# SMIM26 (Small integral membrane protein 26) in Homo sapiens

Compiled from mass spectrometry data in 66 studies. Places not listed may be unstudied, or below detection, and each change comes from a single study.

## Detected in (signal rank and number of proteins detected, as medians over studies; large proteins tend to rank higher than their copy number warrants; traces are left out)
* PSN1 cells | rank 2700 of 8900 (1 study)
* CD4+ T cells | rank 3300 of 7700 (1 study)
* MEL202 R625G-DEG cells | rank 3900 of 7900 (1 study)
* induced pluripotent stem cells | rank 4400 of 8800 (2 studies, 3500 to 5300)
* MIA PaCa-2 cells | rank 4400 of 8600 (1 study)
* SK-MEL-28 cells | rank 5000 of 11000 (1 study)
* HEK293 cells | rank 4300 of 7600 (4 studies, 3400 to 7600)
* A2780 cells | rank 4400 of 7600 (2 studies, 3900 to 4900)
* Huh7 cells | rank 4700 of 8600 (2 studies)
* N/TERT-1 keratinocytes | rank 4200 of 6900 (1 study)
* K562 cells | rank 4600 of 7900 (2 studies, 3800 to 5300)
* HepG2 cells | rank 4800 of 8200 (4 studies, 3400 to 5200)
* melanoma cells | rank 4500 of 7400 (1 study)
* SW1463 cells | rank 5000 of 8600 (1 study)
* HEK293T cells | rank 5000 of 8600 (3 studies, 4300 to 5300)
* MDA-MB-231 cells | rank 5400 of 9400 (1 study)
* HCT116 cells | rank 5200 of 8300 (5 studies, 3200 to 6900)
* T-REx-293 cells | rank 5400 of 8900 (1 study)
* MCF7 and T47D cells | rank 5000 of 7400 (1 study)
* PANC-1 cells | rank 5500 of 8600 (1 study)
* A549 cells | rank 5500 of 8100 (3 studies, 4200 to 5600)
* MDA-MB-468 cells | rank 6400 of 11000 (1 study)
* SH-SY5Y cells | rank 6300 of 9500 (2 studies, 6100 to 6600)
* embryonic stem cells | rank 6200 of 8900 (1 study)

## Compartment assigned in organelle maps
* mitochondrion | NCI-H1568 cells, NCI-H1975 cells, NCI-H2009 cells, NCI-H727 cells, Flp-In 293 cells, HEK293 cells

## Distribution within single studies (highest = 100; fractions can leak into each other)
* MDA-MB-468 cells 100, MDA-MB-453 cells 74, HCC2157 cells 60, BT-549 cells 50, down to SUM185PE cells 42

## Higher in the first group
* human A375 melanoma cells | riboflavin-deficient vs 1 µM riboflavin medium, 144 h | 1.7x (n=5)
* cultured human cells | STM METTL3 inhibitor vs DMSO | 1.6x (n=4)
* mitochondria isolated from human HEK293 cells | YME1L siRNA vs control siRNA, in wild type | 2x (n=3)
* human induced pluripotent stem cells 201B7 vs human dermal fibroblasts HDF1388 in culture | iPSC 201B7 vs parental dermal fibroblasts | 3.7x (n=3)
* human JMSU1 bladder cancer cells | erdafitinib-resistant vs parental | 2.2x (n=3)
* human NCI-H929 multiple myeloma cells | KANSL2 overexpression vs empty-vector control | 1.3x (n=4)
* in vitro differentiated human SGBS adipocytes | rosiglitazone vs DMSO (8 days) | 2.1x (n=3)
* human U251 glioblastoma cells under continuous temozolomide treatment | temozolomide for 21 days vs untreated | 1.6x (n=5)
* human UM-Chor1 chordoma cells expressing Cas9 | TBXT-inhibiting DARPin D4 vs control DARPin E3_5, both with non-targeting sgRNA | quantified only in TBXT inhibition (n=3)
* human VCaP prostate cancer cells after 2 days in hormone-deprived medium | 1 nM R1881 for 14 h vs DMSO | 1.8x (n=3)
* human VCaP prostate cancer cells after 2 days in hormone-deprived medium | 1 nM R1881 for 28 h vs DMSO | 2.3x (n=3)

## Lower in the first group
* human A431 epidermoid carcinoma cells | gefitinib (48 h) vs untreated, both with control siRNA | 1.3x (n=3)
* human A431 epidermoid carcinoma cells | gefitinib (48 h) vs untreated, both with BCL6 siRNA | 1.3x (n=3)
* human A549 lung epithelial cells | A. baumannii outer membrane vesicles (100 μg/ml, 3 h) vs PBS | 1.5x (n=5)
* cultured human cells | covalent PIN1 inhibitor CL41 vs DMSO | 1.3x (n=2)
* cultured human cells (FamC set) | Torin vs DMSO | 1.4x (n=4)
* embryoid bodies differentiated from human H9 embryonic stem cells vs human H9 embryonic stem cells | embryoid body differentiation vs undifferentiated stem cells | 1.4x (n=3)
* embryoid bodies differentiated from human HS980 embryonic stem cells vs human HS980 embryonic stem cells | embryoid body differentiation vs undifferentiated stem cells | 1.5x (n=3)
* FACS-sorted erythroid cells from in vitro differentiation of human CD34+ hematopoietic stem and progenitor cells | polychromatophilic stage vs late basophilic stage | 2.1x (n=4)
* human HCCLM3 hepatocellular carcinoma cells | TGFB1 (10 ng/mL, 48 h) vs untreated | 1.9x (n=3)
* human HCT116 cells | indisulam (24 h) vs DMSO | 1.5x (n=6)
* mitochondria isolated from human HEK293 cells | MG132 vs untreated, in wild type | 2.1x (n=3)
* human HEK293 cells | BI03058451 (1 µM, 24 h) vs DMSO | 1.8x (n=3)
* human HEK293 cells | cycloheximide (100 µg/ml, 24 h) vs DMSO | 1.6x (n=3)
* human HEK293 cells | CC-885 (1 µM, 24 h) vs DMSO | 1.7x (n=3)
* mitochondria isolated from human HEK293T cells | CRISTA (SMIM26) knockout vs scramble control | 2.8x (n=4)
* human HepG2 hepatoma cells | acetaminophen vs DMSO vehicle | 2x (n=3)
* human HepG2 hepatoma cells | diclofenac vs DMSO vehicle | 2.9x (n=3)
* human Huh7 hepatoma cells | 10 mM FAC with copper vs untreated | 1.9x (n=4)
* human Huh7 hepatoma cells | 10 mM FAC with copper vs 10 mM FAC alone | 1.6x (n=4)
* human KOLF2.1J iPSCs differentiated into neurons in culture | day 3 of neuronal differentiation vs undifferentiated iPSCs | 1.8x (n=5)
* human KOLF2.1J iPSCs differentiated into neurons in culture | day 10 of neuronal differentiation vs undifferentiated iPSCs | 6.5x (n=5)
* human KOLF2.1J iPSCs differentiated into neurons in culture | day 14 of neuronal differentiation vs undifferentiated iPSCs | 7.5x (n=5)
* human KOLF2.1J iPSCs differentiated into neurons in culture | day 21 of neuronal differentiation vs undifferentiated iPSCs | 6.8x (n=5)
* human LNCaP cells | compound T (48 h) vs DMSO | quantified only in LNCaP DMSO (n=3)
* human MDA-MB-231 triple-negative breast cancer cells | radioresistant vs parental (radiosensitive) | 2.3x (n=3)
* human MM.1S multiple myeloma cells | YKL-06-102 (24 h) vs DMSO | 1.3x (n=2)
* human NCI-H1944 lung adenocarcinoma cells | IFN-γ (24 h) vs no IFN-γ, both with negative control siRNA | 1.5x (n=3)
* human NCI-H1944 lung adenocarcinoma cells | IFN-γ (48 h) vs no IFN-γ, both with negative control siRNA | 1.8x (n=3)
* human NCI-H1944 lung adenocarcinoma cells | IFN-γ (24 h) vs no IFN-γ, both with PTP4A1 siRNA | 1.3x (n=3)
* human NCI-H1944 lung adenocarcinoma cells | IFN-γ (48 h) vs no IFN-γ, both with PTP4A1 siRNA | 1.4x (n=3)
* in vitro differentiated human SGBS adipocytes | 10 µM TBBPA vs DMSO (8 days) | 3.1x (n=4)
* human SU-DHL-6 diffuse large B cell lymphoma cells | EZH2 inhibitor vs DMSO | 1.8x (n=4)
* human SU-DHL-6 diffuse large B cell lymphoma cells | DOT1L inhibitor plus EZH2 inhibitor vs DMSO | 1.9x (n=4)

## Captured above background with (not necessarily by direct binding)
* anti-FLAG pull-downs from human HaCaT keratinocytes expressing FLAG-tagged dengue virus envelope protein | E273T envelope pull-down vs control pull-down | quantified only in HaCaT E273T (n=3)
* anti-AGT immunoprecipitates from human HEK293 cells | AGT-Mi-expressing cells vs untransfected cells, anti-AGT pull-down | 3.1x (n=3)
* GFP-Trap pull-downs from human HEK293 cells overexpressing EGFP-tagged constructs | EGFP-MAST1 truncation mast27 pull-down vs EGFP alone | quantified only in MAST1 trunc 27 (n=3)
* GFP-Trap pull-downs from human HEK293 cells overexpressing EGFP-tagged constructs | EGFP-MAST1 truncation mast116 pull-down vs EGFP alone | quantified only in MAST1 trunc 116 (n=3)
* GFP-Trap pull-downs from human HEK293 cells overexpressing EGFP-tagged constructs | EGFP-MAST1 truncation mast168 pull-down vs EGFP alone | quantified only in MAST1 trunc 168 (n=3)
* anti-FLAG pull-downs from human Huh7 cells expressing FLAG-tagged dengue virus envelope protein | wild-type envelope pull-down vs control pull-down | quantified only in Huh7 WT E (n=3)